YTHDF3 – YTH domain-containing family protein 3, Homo sapiens [Q7Z739] (entries 1 to 241 of 724)

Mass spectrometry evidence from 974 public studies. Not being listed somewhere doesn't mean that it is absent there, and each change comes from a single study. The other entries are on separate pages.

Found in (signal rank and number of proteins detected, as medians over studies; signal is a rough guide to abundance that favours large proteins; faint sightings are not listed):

- mammary xenograft tumor (Homo sapiens with Mus musculus) — #540 of 8100 (1 study)
- SCC13 cells — #610 of 4400 (1 study)
- HFFF2 cells (Homo sapiens with Human betaherpesvirus 5) — #900 of 6800 (1 study)
- aortic smooth muscle cells — #820 of 5300 (1 study)
- AC16 cells (Homo sapiens with Severe acute respiratory syndrome coronavirus 2) — #770 of 4400 (1 study)
- KM12SM cells — #960 of 6700 (1 study)
- SKOV3-IP1 cells — #940 of 6300 (1 study)
- fibroblasts (Homo sapiens with human cytomegalovirus) — #980 of 6600 (1 study)
- NLF cells — #730 of 3600 (1 study)
- KG-1 cells — #960 of 6000 (1 study)
- KM12C cells — #1000 of 6800 (1 study)
- naive pluripotent stem cells — #830 of 4300 (1 study)
- NBL-S cells — #790 of 3900 (1 study)
- KBM-7 cells — #1100 of 7500 (1 study)
- GSC456 glioblastoma stem cells — #1100 of 7000 (1 study)
- WM239A cells — #1200 of 7200 (1 study)
- KG-1a cells — #1100 of 6000 (1 study)
- MFM223 and MDA-MB-231 cells — #1200 of 6900 (1 study)
- HLE-B3 cells — #960 of 4600 (1 study)
- SK-N-SH cells (Homo sapiens with Severe acute respiratory syndrome coronavirus 2) — #960 of 4600 (1 study)
- K029A cells — #1200 of 6600 (1 study)
- NT2-D1 cells — #990 of 4800 (1 study)
- gingival fibroblasts (Homo sapiens with Human alphaherpesvirus 1) — #1000 of 5200 (1 study)
- HFFF-TERT fibroblasts (Homo sapiens with Human betaherpesvirus 5) — #1200 of 7000 (2 studies, 930 to 1500)
- QH cells — #880 of 3500 (1 study)
- MelJuso cells — #870 of 3400 (1 study)
- breast cell lines — #720 of 2300 (1 study)
- A-498 cells — #1100 of 5300 (2 studies, 940 to 1200)
- SEM cells — #1400 of 8100 (1 study)
- fibroblasts (Homo sapiens with Human betaherpesvirus 5) — #1300 of 6900 (1 study)
- cultured cancer cells — #1400 of 8300 (1 study)
- Mast97 cells — #1400 of 8700 (1 study)
- podocytes — #840 of 2900 (1 study)
- SK-N-SH cells (Homo sapiens with Japanese encephalitis virus) — #900 of 3200 (1 study)
- RERF-LC-KJ cells — #910 of 3300 (1 study)
- A2780 cells — #1400 of 7300 (3 studies, 1200 to 1700)
- fibroblasts (Homo sapiens with Murine respirovirus) — #1400 of 7300 (1 study)
- ABC-1 cells — #940 of 3300 (1 study)
- H1299 cells — #1400 of 7300 (3 studies, 1300 to 1600)
- 1BR3-hTERT cells — #1400 of 7400 (1 study)
- A431/CCKBR cells — #970 of 3500 (1 study)
- H9 embryonic stem cells — #1100 of 4600 (1 study)
- SCC61 cells — #950 of 3300 (1 study)
- H1688 cells — #770 of 2200 (1 study)
- HPNE cells — #1200 of 4900 (1 study)
- T2 cells — #1100 of 4700 (1 study)
- NT2 cells — #1300 of 6100 (2 studies, 1100 to 1500)
- SK-N-SH cells — #960 of 3300 (1 study)
- BT40 cells — #1100 of 4600 (1 study)
- luminal progenitor cells — #1300 of 5800 (1 study)
- RKO cells — #1200 of 4700 (8 studies, middle half 1000 to 1600)
- SK-N-SH cells (Homo sapiens with West Nile virus) — #960 of 3200 (1 study)
- EOL-1 cells — #1300 of 5900 (1 study)
- MAST109 cells — #1600 of 8700 (1 study)
- RS4;11 cells — #1300 of 5800 (1 study)
- 1321N1 cells — #1800 of 11000 (1 study)
- NCI-H1568 cells — #1400 of 7200 (1 study)
- ES-2 cells — #1200 of 4800 (1 study)
- SET-2 cells — #1300 of 5900 (1 study)
- Panc 10.05 cells — #1300 of 5500 (1 study)
- UMRC-2 cells — #850 of 2400 (1 study)
- pluripotent stem cells — #1300 of 5600 (1 study)
- AC16 cells — #1400 of 6500 (2 studies, 1300 to 1500)
- HaCaT cells (Homo sapiens with Human alphaherpesvirus 1) — #1300 of 5800 (1 study)
- GP2d cells — #1400 of 6200 (1 study)
- A549-hACE2 cells — #1400 of 6700 (1 study)
- LM2 cells — #1500 of 7400 (1 study)
- WM-266-4 cells — #880 of 2500 (1 study)
- HCCLM3 cells — #1400 of 5800 (1 study)
- UT-7 cells — #1400 of 5900 (1 study)
- HEL cells — #1300 of 5500 (1 study)
- KCNR cells — #1700 of 8700 (1 study)
- Panc-1 cells — #1400 of 5900 (7 studies, 850 to 2600)
- HFFF-TERT fibroblasts (Homo sapiens with Vaccinia virus) — #1500 of 6900 (2 studies, 1400 to 1500)
- A549-hACE2 cells (Homo sapiens with Severe acute respiratory syndrome coronavirus 2) — #1500 of 6700 (1 study)
- Hs 578T cells — #1400 of 5600 (2 studies, 950 to 1800)
- UM-UC-3 cells — #1300 of 5200 (1 study)
- microglia — #1500 of 7200 (1 study)
- neuroblastoma cells — #1100 of 3800 (1 study)
- HFFF-TERT fibroblasts — #1500 of 6900 (2 studies, 1400 to 1600)
- NIH:OVCAR-3 cells — #1300 of 4900 (1 study)
- PL-21 cells — #1400 of 5700 (1 study)
- A375R cells — #1400 of 5600 (1 study)
- blastocyst — #1400 of 5800 (1 study)
- Flp-In 293 cells — #1600 of 7700 (1 study)
- cancer-associated fibroblasts — #1500 of 6700 (2 studies, 1300 to 1700)
- MV4-11 cells — #1500 of 6300 (6 studies, 680 to 2500)
- embryonic stem cells — #1600 of 7200 (5 studies, 780 to 2200)
- Patu-T cells — #960 of 2800 (1 study)
- HEL92.1.7 cells — #1400 of 5800 (1 study)
- induced pluripotent stem cells — #1600 of 7200 (19 studies, middle half 1200 to 1800)
- prostate cancer cells — #1600 of 7100 (3 studies, 640 to 1900)
- EBC-1 cells — #1600 of 7100 (1 study)
- NCI-H929 cells — #1700 of 8500 (1 study)
- H226 cells — #1100 of 3100 (1 study)
- pancreatic cancer cell lines — #1100 of 3500 (1 study)
- induced neurons — #1600 of 6700 (4 studies, 520 to 2400)
- OCI-AML5 cells — #1500 of 5900 (1 study)
- ARPE-19 cells — #1700 of 8300 (1 study)
- PC-3 and PC-3M cells — #980 of 2600 (1 study)
- iPSC-derived myoblasts — #1400 of 5700 (1 study)
- SW620 cells — #1600 of 6700 (4 studies, 1100 to 1900)
- A549 cells — #1500 of 6300 (24 studies, middle half 1300 to 2000)
- HT-29 cells — #1700 of 7500 (5 studies, 1400 to 3300)
- T24 cells — #1500 of 6100 (2 studies)
- OVCAR-3 cells — #1700 of 7300 (3 studies, 1200 to 2500)
- ME-1 cells — #1500 of 5800 (1 study)
- H441 cells — #1700 of 7600 (3 studies, 1500 to 1900)
- tumor pericytes — #1500 of 5600 (1 study)
- iPSC-derived astrocytes (Homo sapiens with JC polyomavirus) — #1700 of 7600 (1 study)
- Flp-In T-REx 293 cells — #1800 of 8300 (1 study)
- SIG-M5 cells — #1500 of 5800 (1 study)
- MNT-1 cells — #1500 of 5800 (2 studies, 1400 to 1600)
- MEL202 R625G-DEG cells — #1800 of 7900 (1 study)
- JJN-3 cells — #1800 of 8400 (1 study)
- Huh7 cells — #1700 of 7300 (10 studies, middle half 1600 to 1800)
- THP-1 macrophages — #1400 of 5200 (8 studies, middle half 1300 to 1800)
- JSQ-3 cells — #1100 of 3300 (1 study)
- low-grade serous ovarian cancer cells — #1200 of 3400 (1 study)
- kidney tubular epithelial cells — #1900 of 9200 (1 study)
- MM6 cells — #1500 of 5900 (1 study)
- stem cell-derived cerebral organoids — #1500 of 5600 (1 study)
- hTERT-BJ-5ta fibroblasts — #970 of 2300 (1 study)
- ChiPS4 cells — #1300 of 3900 (1 study)
- Mono-Mac-6 cells — #1600 of 6000 (1 study)
- iPSC-derived neurons — #1600 of 6600 (5 studies, 700 to 2100)
- LN-18 cells — #960 of 2300 (1 study)
- glioma stem cells — #1700 of 7000 (3 studies, 1600 to 2000)
- OMM2.5 cells — #1200 of 3400 (1 study)
- CaOV3 cells — #1400 of 5000 (1 study)
- ACH-3P cells — #1000 of 2600 (1 study)
- HFF-1 cells — #1500 of 5400 (3 studies, 1200 to 2000)
- skin fibroblasts — #1300 of 4100 (7 studies, 980 to 2800)
- U-87 MG cells — #1800 of 7900 (2 studies, 1500 to 2100)
- mesenchymal stem cells — #1500 of 5400 (2 studies, 1300 to 1700)
- THP-1 cells (Homo sapiens with Semliki Forest virus) — #1500 of 4900 (1 study)
- MOLM-13 cells — #1600 of 5800 (3 studies, 1300 to 1700)
- OE33 cells — #1300 of 3700 (1 study)
- SK-OV-3 cells — #1400 of 4400 (4 studies, 750 to 1700)
- tumor — #1600 of 6200 (1 study)
- myoblasts (Homo sapiens with Zika virus) — #1200 of 3300 (1 study)
- HFF-1 cells (Homo sapiens with Human betaherpesvirus 5) — #1500 of 5100 (1 study)
- HaCaT cells — #1600 of 5800 (5 studies, 970 to 1800)
- HFFF2 cells — #1700 of 6700 (1 study)
- neural progenitor cells — #1800 of 7300 (3 studies, 1100 to 2500)
- bronchial epithelial cells — #1300 of 3600 (2 studies, 730 to 1800)
- A375 cells — #1600 of 5800 (13 studies, middle half 1400 to 2100)
- trophectoderm-like cells — #2000 of 8600 (1 study)
- KURAMOCHI cells — #1500 of 5100 (1 study)
- fibroblasts — #1600 of 5700 (6 studies, 1400 to 2800)
- A549-ACE2 cells (Homo sapiens with Severe acute respiratory syndrome-related coronavirus) — #1600 of 5700 (1 study)
- coronary artery smooth muscle cells — #1300 of 3600 (2 studies, 1200 to 1300)
- differentiated neural progenitor cells — #1600 of 5900 (1 study)
- trophectoderm stem cells — #1200 of 3000 (1 study)
- SH-SY5Y cells — #1800 of 7500 (12 studies, middle half 1300 to 2300)
- HMC3 cells — #1900 of 8200 (1 study)
- myoblasts — #1100 of 2700 (2 studies, 1000 to 1200)
- NB1 cells — #2000 of 8300 (2 studies, 1600 to 2300)
- urothelial cells (Homo sapiens with BK polyomavirus) — #1900 of 7500 (1 study)
- lentoid bodies — #2000 of 8700 (1 study)
- iPSC-derived cardiomyocyte differentiation culture — #1400 of 4400 (1 study)
- colon cancer cells — #1700 of 6100 (1 study)
- lymphoma cell lines — #2100 of 9100 (1 study)
- 786-O cells — #1000 of 2200 (1 study)
- OV81.2 cells — #1800 of 7200 (1 study)
- LX-2 cells — #1900 of 7300 (2 studies, 1300 to 2400)
- A549 cells (Homo sapiens with Influenza A virus) — #1800 of 7100 (4 studies, 1100 to 2300)
- SNU-C5 cells (Homo sapiens with Escherichia coli) — #2100 of 9100 (1 study)
- pancreatic cancer cells — #1800 of 7000 (2 studies, 1300 to 2400)
- AML cells — #1600 of 5700 (2 studies, 1600 to 1700)
- T47D cells — #1500 of 4800 (5 studies, 1200 to 1900)
- BJ-5ta cells — #1800 of 6400 (1 study)
- D283 Med cells — #2100 of 9600 (1 study)
- colorectal cancer organoids — #1700 of 6200 (3 studies, 910 to 2300)
- SW1463 cells — #2000 of 8600 (1 study)
- 293T cells (Homo sapiens with Severe acute respiratory syndrome coronavirus 2) — #1900 of 7600 (1 study)
- SKM-1 cells — #1700 of 6000 (1 study)
- NB4 cells — #1700 of 6000 (1 study)
- urothelial cells — #1900 of 7500 (1 study)
- SK-N-BE(2) cells — #1800 of 6600 (2 studies, 950 to 2600)
- HBEC3-KT cells — #1500 of 4600 (1 study)
- bone marrow mesenchymal stem cells — #1900 of 7100 (1 study)
- KGN cells — #1400 of 4100 (3 studies, 1300 to 2200)
- PSN1 cells — #2100 of 8900 (1 study)
- MO3.13 cells — #1100 of 2400 (2 studies, 860 to 1300)
- SW480 cells — #1800 of 6700 (8 studies, middle half 1300 to 2200)
- HPAF-II cells — #1400 of 3800 (2 studies, 1300 to 1400)
- OCI-Ly1 cells — #2000 of 7900 (1 study)
- giant cell tumor of bone cells — #1900 of 7000 (1 study)
- frontal lobe — #1200 of 3000 (1 study)
- HPDE cells — #1100 of 2500 (1 study)
- BT-474 cells — #1700 of 5800 (4 studies, 1400 to 3900)
- SD-1 cells — #1700 of 5700 (1 study)
- SCaBER cells — #1700 of 5400 (1 study)
- LNCaP AI cells — #1900 of 6700 (1 study)
- SNU-C5 cells — #2100 of 8000 (1 study)
- induced hepatocytes — #1800 of 5900 (1 study)
- THP-1 macrophages (Homo sapiens with Vaccinia virus) — #2000 of 7200 (1 study)
- ECRF24 cells — #1300 of 3300 (1 study)
- peripheral blood mononuclear cells — #1800 of 6300 (3 studies, 1600 to 3000)
- HCT116 cells — #1700 of 5400 (31 studies, middle half 1500 to 2200)
- breast tumor — #1600 of 4700 (4 studies, 1000 to 2500)
- renal proximal tubular epithelial cells (Homo sapiens with BK polyomavirus) — #2000 of 7500 (1 study)
- LPS141 cells — #1900 of 6600 (1 study)
- BT-549 cells — #1800 of 5900 (4 studies, 1600 to 1900)
- renal proximal tubular epithelial cells — #2000 of 7500 (1 study)
- ACHN cells — #1400 of 3400 (1 study)
- TT cells — #2100 of 8100 (1 study)
- HFF-1 cells (Homo sapiens with Monkeypox virus) — #1300 of 3000 (1 study)
- bronchial epithelial cells (Homo sapiens with Severe acute respiratory syndrome-related coronavirus) — #1700 of 5400 (1 study)
- IMR-32 cells — #1300 of 3200 (1 study)
- endothelial cells — #1600 of 4300 (1 study)
- pancreatic neuroendocrine neoplasm — #2000 of 7000 (1 study)
- PLB-985 cells — #1800 of 5900 (1 study)
- HMEC-1 cells — #1400 of 3300 (1 study)
- MCF7 and T47D cells — #2000 of 7400 (1 study)
- dental pulp stem cells — #1600 of 4400 (1 study)
- Merkel cell carcinoma xenograft tumor (Homo sapiens with Mus musculus) — #2500 of 11000 (1 study)
- cholangiocytes — #2100 of 7500 (1 study)
- SUIT-2 cells — #1100 of 2300 (2 studies, 1100 to 1200)
- HT-1080 cells — #1700 of 5000 (5 studies, 960 to 2600)
- Ishikawa cells — #1800 of 5400 (2 studies, 1700 to 1800)
- HEK293 Flp-In cells — #2200 of 8400 (1 study)
- ERα-CALUX cells — #1600 of 4700 (1 study)
- HK-2 cells (Homo sapiens with Severe acute respiratory syndrome coronavirus 2) — #1600 of 4300 (1 study)
- A549-ACE2 cells (Homo sapiens with Severe acute respiratory syndrome coronavirus 2) — #1800 of 5700 (3 studies, 1600 to 3400)
- dermal lymphatic endothelial cells — #1600 of 4600 (1 study)
- RD cells — #2100 of 7700 (2 studies, 1500 to 2700)
- U937 cells — #1800 of 5800 (5 studies, 1500 to 3300)
- TIG-3 cells — #2000 of 6700 (1 study)
- DU145 cells — #1900 of 6200 (2 studies, 1800 to 2000)
- myotubes — #1100 of 2100 (1 study)
- colorectal tumor — #1700 of 5100 (4 studies, 1400 to 4100)
- IGROV1 cells — #1700 of 5200 (1 study)
- OCI cells — #1300 of 2900 (1 study)
- bone marrow plasma cells — #1700 of 4900 (2 studies, 1300 to 2100)
- cancer cell lines — #2000 of 6900 (2 studies, 1600 to 2400)
- A549 cells (Homo sapiens with Severe acute respiratory syndrome coronavirus 2) — #1600 of 4100 (4 studies, 1100 to 1900)
- DLD-1 cells — #1500 of 3800 (9 studies, middle half 1300 to 1900)
- hTERT RPE-1 cells — #2100 of 7100 (3 studies, 1900 to 2200)
- iPSC-derived cortical neurons — #1800 of 5500 (2 studies, 1700 to 1900)